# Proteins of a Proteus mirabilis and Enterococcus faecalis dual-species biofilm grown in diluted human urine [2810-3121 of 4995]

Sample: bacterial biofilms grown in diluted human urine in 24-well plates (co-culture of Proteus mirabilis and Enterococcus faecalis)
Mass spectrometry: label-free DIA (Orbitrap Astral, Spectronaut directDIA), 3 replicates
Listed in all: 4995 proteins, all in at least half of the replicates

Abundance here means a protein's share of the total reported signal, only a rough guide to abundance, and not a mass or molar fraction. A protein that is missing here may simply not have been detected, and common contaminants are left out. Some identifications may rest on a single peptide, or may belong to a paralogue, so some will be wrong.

Rank	Id	Protein name	Organism	Amount (ppm)
2810	WP_002371475.1	ABC transporter permease		33
2811	WP_002414144.1	GRP family sugar transporter		33
2812	WP_004246678.1	MurR/RpiR family transcriptional regulator		33
2813	WP_004245105.1	cytochrome o ubiquinol oxidase subunit IV		33
2814	WP_004244830.1	radical SAM family heme chaperone HemW		33
2815	WP_004243438.1	exopolyphosphatase		33
2816	WP_000829818.1	30S ribosomal protein S9		33
2817	tusD	Sulfurtransferase TusD	Proteus mirabilis	33
2818	coaA	Pantothenate kinase	Enterococcus faecalis	33
2819	arnT1	Undecaprenyl phosphate-alpha-4-amino-4-deoxy-L-arabinose arabinosyl transferase 1	Proteus mirabilis	33
2820	WP_004246709.1	TetR family transcriptional regulator		33
2821	WP_012367837.1	NlpC/P60 family protein		33
2822	WP_014525031.1	ferredoxin (flavodoxin) oxidoreductase		33
2823	WP_001298659.1	starvation-sensing protein RspA		33
2824	WP_004247077.1	hypothetical protein		33
2825	WP_004252744.1	16S rRNA (guanine(966)-N(2))-methyltransferase		33
2826	WP_002364822.1	DNA repair exonuclease		33
2827	WP_000045295.1	glutamate-1-semialdehyde 2,1-aminomutase		33
2828	WP_004247404.1	HlyC/CorC family transporter		33
2829	WP_014525037.1			33
2830	WP_000828351.1	DNA-binding transcriptional regulator ArgP		33
2831	WP_002356655.1	hypothetical protein		33
2832	WP_004243017.1	electron transport complex subunit RsxA		33
2833	WP_004243031.1	lipopolysaccharide assembly protein LapA domain-containing protein		33
2834	WP_002356300.1	bis(5'-nucleosyl)-tetraphosphatase (symmetrical) YqeK		33
2835	WP_004243110.1	putrescine export ABC transporter ATP-binding protein SapF		33
2836	WP_012367895.1			33
2837	WP_004249600.1	lipoprotein NlpI		33
2838	WP_000122015.1	DNA polymerase III subunit gamma/tau		33
2839	WP_004246180.1	LPS export ABC transporter permease LptG		33
2840	WP_004243072.1	YciC family protein		33
2841	WP_002354996.1	hypothetical protein		32
2842	WP_012367742.1			32
2843	WP_004246884.1	glutathione-regulated potassium-efflux system ancillary protein KefG		32
2844	WP_012367448.1	lipoprotein		32
2845	WP_041707112.1	type II toxin-antitoxin system HigB family toxin		32
2846	WP_014525012.1			32
2847	WP_000817095.1	L,D-transpeptidase LdtE		32
2848	WP_004245494.1	flap endonuclease Xni		32
2849	WP_002356916.1	CDP-glycerol glycerophosphotransferase family protein		32
2850	WP_001336900.1	isochorismate synthase EntC		32
2851	WP_012368740.1			32
2852	WP_004244274.1	inosine/guanosine kinase		32
2853	WP_004245688.1	hydrogenase 4 subunit H		32
2854	WP_002356757.1	RNA methyltransferase		32
2855	WP_002381974.1	YitT family protein		32
2856	WP_012368135.1	membrane-bound lytic murein transglycosylase MltF		32
2857	WP_002382277.1	YdcF family protein		32
2858	WP_004244619.1	type VI secretion system lipoprotein TssJ		32
2859	WP_004246185.1	DNA polymerase III subunit chi		32
2860	WP_000460035.1	signal recognition particle protein		32
2861	WP_001295237.1	guanylate kinase		32
2862	nhaB	Na(+)/H(+) antiporter NhaB	Proteus mirabilis	32
2863	WP_012368214.1	helix-turn-helix transcriptional regulator		32
2864	WP_004245257.1	DnaA initiator-associating protein DiaA		32
2865	WP_001298321.1	N-acetylglucosamine-6-phosphate deacetylase		32
2866	WP_004248700.1	7-carboxy-7-deazaguanine synthase QueE		32
2867	WP_004249004.1	phosphate regulon transcriptional regulator PhoB		32
2868	nuoK	NADH-quinone oxidoreductase subunit K	Proteus mirabilis	32
2869	WP_004244499.1	GNAT family N-acetyltransferase		32
2870	WP_002396542.1			32
2871	WP_000676064.1	glucose-1-phosphate thymidylyltransferase RfbA		32
2872	WP_002355534.1	1-phosphofructokinase		32
2873	WP_002360496.1	helix-turn-helix domain-containing protein		32
2874	WP_002364050.1	EbsA family protein		31
2875	WP_000860194.1	type I 3-dehydroquinate dehydratase		31
2876	WP_001192980.1	fumarate reductase (quinol) flavoprotein subunit		31
2877	WP_017627964.1	3-phenylpropionate MFS transporter		31
2878	WP_012368817.1			31
2879	WP_012368309.1	cysteine desulfurase CsdA		31
2880	WP_001331683.1	glutathione-dependent disulfide-bond oxidoreductase		31
2881	WP_004246046.1	DNA polymerase III subunit delta		31
2882	WP_004243105.1	ABC transporter substrate-binding protein SapA		31
2883	WP_012368590.1	NAD(P)/FAD-dependent oxidoreductase		31
2884	WP_002365042.1	histidine phosphatase family protein		31
2885	WP_012368651.1	glycosyltransferase family 4 protein		31
2886	WP_004246394.1	hypothetical protein		31
2887	WP_004247095.1	YcfL family protein		31
2888	WP_000431376.1	RNA chaperone ProQ		31
2889	WP_001215879.1	two-component system QseEF-associated lipoprotein QseG		31
2890	WP_002355361.1	FeoA family protein		31
2891	WP_004243052.1	cob(I)yrinic acid a,c-diamide adenosyltransferase		31
2892	WP_000091149.1	pyruvate kinase		31
2893	WP_002354824.1	methionine ABC transporter ATP-binding protein		31
2894	WP_004243729.1	UbiX family flavin prenyltransferase		31
2895	WP_001118930.1	30S ribosomal protein S14		31
2896	WP_012368105.1	sugar phosphatase		31
2897	WP_000129551.1	class I fructose-bisphosphate aldolase		31
2898	WP_004245669.1	YtjB family periplasmic protein		31
2899	WP_012367917.1	VOC family protein		31
2900	dtd	D-aminoacyl-tRNA deacylase	Enterococcus faecalis	31
2901	WP_002357803.1	TetR/AcrR family transcriptional regulator		31
2902	WP_021549260.1			31
2903	EF_2462	UPF0223 protein EF_2462	Enterococcus faecalis	30
2904	WP_004245613.1	cysteine protease StiP family protein		30
2905	WP_000099829.1	2-oxoglutarate dehydrogenase complex dihydrolipoyllysine-residue succinyltransferase		30
2906	WP_002382369.1	signal peptidase I		30
2907	WP_012368449.1	DNA repair ATPase		30
2908	WP_041707115.1			30
2909	WP_004242669.1	lipoprotein insertase outer membrane protein LolB		30
2910	WP_000246833.1	YraN family protein		30
2911	WP_004249471.1	4,5-DOPA dioxygenase extradiol		30
2912	WP_012367650.1	fimbria/pilus periplasmic chaperone		30
2913	WP_012367695.1	YbjN domain-containing protein		30
2914	WP_002356646.1	isoprenyl transferase		30
2915	WP_014525021.1			30
2916	WP_002394153.1			30
2917	WP_004242786.1	fumarylacetoacetate hydrolase family protein		30
2918	WP_000290263.1	thiosulfate/sulfate ABC transporter substrate-binding protein CysP		30
2919	WP_002359935.1	aminoacyltransferase		30
2920	WP_000196261.1	murein hydrolase activator EnvC		30
2921	WP_002379167.1	APC family permease		30
2922	WP_041707101.1			30
2923	WP_002392502.1	2-succinyl-5-enolpyruvyl-6-hydroxy-3-cyclohexene-1-carboxylic-acid synthase		30
2924	WP_002361263.1	amidase family protein		30
2925	WP_012368380.1	nucleotidyl transferase AbiEii/AbiGii toxin family protein		30
2926	WP_012368823.1			30
2927	WP_002404204.1	ABC transporter permease		30
2928	WP_002371656.1	peptide deformylase		30
2929	WP_000255034.1	galactose/methyl galactoside ABC transporter ATP-binding protein MglA		30
2930	WP_172437429.1			30
2931	WP_000850287.1	dimethylsulfoxide reductase subunit A		30
2932	WP_002365054.1	M55 family metallopeptidase		30
2933	apaH	Bis(5'-nucleosyl)-tetraphosphatase, symmetrical	Proteus mirabilis	30
2934	WP_002363934.1	PTS sugar transporter subunit IIC		30
2935	EF_2453	UPF0298 protein EF_2453	Enterococcus faecalis	30
2936	WP_004247012.1	DNA-binding transcriptional regulator YafC		30
2937	WP_002355764.1	glycosyltransferase		30
2938	WP_004247382.1	Holliday junction resolvase RuvX		30
2939	WP_012367450.1			29
2940	WP_004247395.1	esterase FrsA		29
2941	WP_012367846.1	hypothetical protein		29
2942	WP_002368807.1	D-alanine--poly(phosphoribitol) ligase subunit DltA		29
2943	WP_001297922.1	mannose-1-phosphate guanyltransferase		29
2944	WP_002382793.1	nucleobase:cation symporter-2 family protein		29
2945	WP_000138846.1	malate synthase A		29
2946	WP_000049213.1	NADPH-nitrite reductase large subunit		29
2947	WP_004243914.1	type II toxin-antitoxin system RatA family toxin		29
2948	WP_012368133.1	two-component system QseEF-associated lipoprotein QseG		29
2949	WP_012367710.1			29
2950	WP_002365666.1	tRNA epoxyqueuosine(34) reductase QueG		29
2951	WP_004243309.1	helix-turn-helix transcriptional regulator		29
2952	WP_002413633.1	DUF2264 domain-containing protein		29
2953	WP_002363016.1	PTS fructose transporter subunit IIA		29
2954	WP_002413394.1			29
2955	WP_004244503.1	YbfB/YjiJ family MFS transporter		29
2956	WP_002365182.1	sensor histidine kinase		29
2957	WP_012368604.1			29
2958	WP_004247512.1	hypothetical protein		29
2959	WP_004243464.1	branched-chain amino acid transport system II carrier protein		29
2960	WP_000505872.1	redox-regulated ATPase YchF		29
2961	WP_004247833.1	lipoprotein-releasing ABC transporter permease subunit LolE		29
2962	WP_002381091.1	cupin domain-containing protein		29
2963	WP_004243449.1	two-component system response regulator BaeR		29
2964	rsmH	Ribosomal RNA small subunit methyltransferase H	Enterococcus faecalis	29
2965	WP_002413381.1			29
2966	ruvB	Holliday junction branch migration complex subunit RuvB	Enterococcus faecalis	29
2967	WP_004245533.1	co-chaperone DjlA		29
2968	WP_017628616.1	DUF2058 domain-containing protein		29
2969	WP_012368656.1	polysaccharide deacetylase family protein		29
2970	dapF	Diaminopimelate epimerase	Proteus mirabilis	29
2971	WP_002362196.1	N-acetylmuramic acid 6-phosphate etherase		29
2972	WP_000790168.1	translation elongation factor 4		29
2973	WP_002380425.1	hypothetical protein		29
2974	WP_012367709.1	filamentous hemagglutinin N-terminal domain-containing protein		29
2975	WP_002358140.1	multidrug efflux MFS transporter EmeA		29
2976	WP_004245383.1	RNA polymerase sigma factor RpoH		29
2977	WP_004245686.1	NADH-quinone oxidoreductase subunit B family protein		29
2978	WP_001068682.1	thioredoxin-dependent thiol peroxidase		29
2979	WP_004244332.1	fimbrial protein		29
2980	WP_002413934.1	tRNA-dihydrouridine synthase		29
2981	lipA	Lipoyl synthase	Proteus mirabilis	29
2982	WP_004248446.1	HAMP domain-containing sensor histidine kinase		29
2983	WP_004247385.1	MBL fold metallo-hydrolase		28
2984	WP_002390979.1	glycoside hydrolase family 88 protein		28
2985	PMI1258	UPF0178 protein PMI1258	Proteus mirabilis	28
2986	rsmC	Ribosomal RNA small subunit methyltransferase C	Proteus mirabilis	28
2987	WP_010723084.1	polynucleotide adenylyltransferase PcnB		28
2988	WP_002357407.1	signal peptidase II		28
2989	WP_002356852.1	ABC transporter permease subunit		28
2990	WP_012367752.1	LPS biosynthesis-modulating metalloenzyme YejM		28
2991	WP_004246383.1	HTH-type transcriptional repressor FabR		28
2992	WP_002362126.1	tRNA adenosine(34) deaminase TadA		28
2993	WP_012368288.1	acetyltransferase		28
2994	WP_002414146.1			28
2995	WP_001350408.1	maltose ABC transporter permease MalF		28
2996	WP_004243688.1	NADH-quinone oxidoreductase subunit J		28
2997	WP_001262123.1	universal stress protein UspE		28
2998	WP_004245184.1	hydrogenase 2 operon protein HybA		28
2999	WP_002414324.1			28
3000	WP_001239436.1	cytochrome o ubiquinol oxidase subunit II		28
3001	WP_000497726.1	outer membrane-stress sensor serine endopeptidase DegS		28
3002	WP_012367737.1			28
3003	WP_002413580.1			28
3004	scpB	Segregation and condensation protein B	Enterococcus faecalis	28
3005	WP_002379216.1	DNA polymerase III subunit alpha		28
3006	WP_012367515.1	DNA polymerase III subunit epsilon		28
3007	lpxK	Tetraacyldisaccharide 4'-kinase	Proteus mirabilis	28
3008	WP_041707109.1			28
3009	WP_012368626.1			28
3010	WP_004249852.1	MetQ/NlpA family ABC transporter substrate-binding protein		28
3011	WP_004246660.1	universal stress protein UspB		28
3012	WP_004247352.1	fimbria/pilus periplasmic chaperone		28
3013	WP_002362260.1			28
3014	WP_001138117.1	30S ribosomal protein S19		28
3015	WP_001075782.1	YbgA family protein		28
3016	WP_000499788.1	tRNA uridine-5-carboxymethylaminomethyl(34) synthesis enzyme MnmG		28
3017	WP_002413663.1			28
3018	WP_002381263.1	TetR/AcrR family transcriptional regulator		28
3019	murI	Glutamate racemase	Proteus mirabilis	28
3020	cca	Multifunctional CCA protein	Proteus mirabilis	28
3021	WP_001185665.1	cell division topological specificity factor MinE		28
3022	WP_000130305.1	ATP-dependent protease ATP-binding subunit ClpX		28
3023	WP_004246737.1	exo-alpha-sialidase		27
3024	WP_002413868.1			27
3025	WP_004244435.1	colicin uptake protein TolR		27
3026	WP_004248370.1	S24 family peptidase		27
3027	WP_004243910.1	NAD(+) kinase		27
3028	WP_004246808.1	helix-turn-helix transcriptional regulator		27
3029	WP_000866670.1	UDP-N-acetylglucosamine 2-epimerase (non-hydrolyzing)		27
3030	WP_002410237.1			27
3031	WP_004249636.1	tRNA (adenosine(37)-N6)-threonylcarbamoyltransferase complex ATPase subunit type 1 TsaE		27
3032	WP_002357453.1	GntR family transcriptional regulator		27
3033	WP_004249537.1	cation diffusion facilitator family transporter		27
3034	WP_002355339.1	SIS domain-containing protein		27
3035	WP_000109148.1	TetR/AcrR family transcriptional regulator		27
3036	WP_004243297.1	PfkB family carbohydrate kinase		27
3037	WP_002413278.1			27
3038	WP_012367760.1	thiamine pyrophosphate-dependent enzyme		27
3039	WP_000871498.1	beta-glucosidase BglX		27
3040	WP_002405722.1			27
3041	WP_002356640.1	methionine ABC transporter permease		27
3042	WP_002413765.1			27
3043	WP_000361470.1	HlyD family secretion protein		27
3044	WP_004248615.1	tagatose-bisphosphate aldolase subunit KbaZ		27
3045	WP_002379756.1	recombination regulator RecX		27
3046	WP_000226409.1	glyoxylate bypass operon transcriptional repressor IclR		27
3047	WP_014525050.1			27
3048	WP_000007283.1	superoxide dismutase		27
3049	WP_014524947.1			27
3050	WP_012368289.1	Fic family protein		27
3051	WP_002362585.1	putative selenate reductase subunit YgfK		27
3052	WP_000875487.1	protein CreA		27
3053	WP_000097371.1	D-lactate dehydrogenase		27
3054	WP_004248921.1	lipid asymmetry maintenance ABC transporter permease subunit MlaE		27
3055	WP_002413710.1			27
3056	WP_000817178.1	beta-ketoacyl-ACP synthase I		27
3057	WP_002357104.1	sigma-54-dependent transcriptional regulator		27
3058	WP_002413400.1			27
3059	WP_004244117.1	cell division protein FtsW		27
3060	WP_000678201.1	molecular chaperone HtpG		27
3061	WP_000771783.1	bifunctional UDP-sugar hydrolase/5'-nucleotidase		27
3062	WP_012368871.1	type IV secretion system protein		27
3063	WP_012367873.1	hypothetical protein		27
3064	WP_001044880.1	zinc ribbon-containing protein		26
3065	WP_004244506.1	outer membrane permeability protein SanA		26
3066	WP_004246931.1	type I DNA topoisomerase		26
3067	WP_004243211.1	HIT family protein		26
3068	WP_002357775.1	sugar ABC transporter permease		26
3069	WP_012368028.1	nucleotidyltransferase domain-containing protein		26
3070	WP_000513737.1	DUF1869 domain-containing protein		26
3071	WP_000570571.1	tetraacyldisaccharide 4'-kinase		26
3072	WP_004246923.1	DUF1481 domain-containing protein		26
3073	WP_000122253.1	ATP-dependent Clp endopeptidase proteolytic subunit ClpP		26
3074	WP_000750139.1	NADPH-dependent L-lysine N(6)-monooxygenase IucD		26
3075	WP_004246223.1	two-component system response regulator BtsR		26
3076	WP_002398829.1	ABC-F type ribosomal protection protein Lsa(A)		26
3077	WP_000175289.1	YtfJ family protein		26
3078	WP_000785920.1	alanine transaminase		26
3079	WP_004239720.1	PilL N-terminal domain-containing protein		26
3080	WP_012368467.1	class I SAM-dependent methyltransferase		26
3081	WP_002355812.1	amino acid permease		26
3082	WP_012367678.1			26
3083	WP_000631388.1	glutamate/aspartate ABC transporter ATP-binding protein GltL		26
3084	WP_004243030.1	lipopolysaccharide assembly protein LapB		26
3085	WP_004247065.1	APC family permease		26
3086	WP_001304814.1	bacteriophage adsorption protein NfrA		26
3087	WP_012368174.1	GNAT family N-acetyltransferase		26
3088	WP_002385906.1	NUDIX domain-containing protein		26
3089	WP_002356931.1	DUF6056 family protein		26
3090	WP_002413514.1			26
3091	WP_004243796.1	sulfate transporter CysZ		26
3092	WP_002356707.1	ChbG/HpnK family deacetylase		26
3093	WP_004250737.1	XRE family transcriptional regulator		26
3094	WP_004243262.1	asparaginase		26
3095	WP_001181004.1	30S ribosomal protein S10		26
3096	WP_002357542.1	helix-turn-helix domain-containing protein		26
3097	WP_000445548.1	intermembrane transport protein PqiB		26
3098	WP_012368335.1	LysR family transcriptional regulator		26
3099	WP_002361198.1	N-acetylmuramic acid 6-phosphate etherase		26
3100	WP_000145975.1	23S rRNA (uridine(2552)-2'-O)-methyltransferase RlmE		26
3101	WP_012368039.1			26
3102	WP_002362119.1	glycosyltransferase family 2 protein		26
3103	WP_002356632.1			26
3104	WP_012368811.1			26
3105	WP_004249529.1	YidB family protein		26
3106	WP_000817227.1	7-cyano-7-deazaguanine synthase QueC		26
3107	WP_004246134.1	Na+/H+ antiporter		26
3108	WP_000082846.1	2-isopropylmalate synthase		26
3109	WP_012368863.1	hypothetical protein		26
3110	WP_001304750.1	trifunctional transcriptional regulator/proline dehydrogenase/L-glutamate gamma-semialdehyde dehydrogenase		26
3111	WP_002356400.1	3'-5' exonuclease		26
3112	WP_001192170.1	FAD-dependent 2-octaprenylphenol hydroxylase		25
3113	WP_004249278.1	EF-P beta-lysylation protein EpmB		25
3114	WP_012368291.1			25
3115	WP_001135168.1	carboxylating nicotinate-nucleotide diphosphorylase		25
3116	WP_002355211.1	cation:proton antiporter		25
3117	WP_001194358.1	two-component system response regulator ArcA		25
3118	WP_004245242.1	NADPH-dependent 2,4-dienoyl-CoA reductase		25
3119	WP_004249936.1			25
3120	WP_004244771.1	ribosome maturation factor RimM		25
3121	nfi	Endonuclease V	Proteus mirabilis	25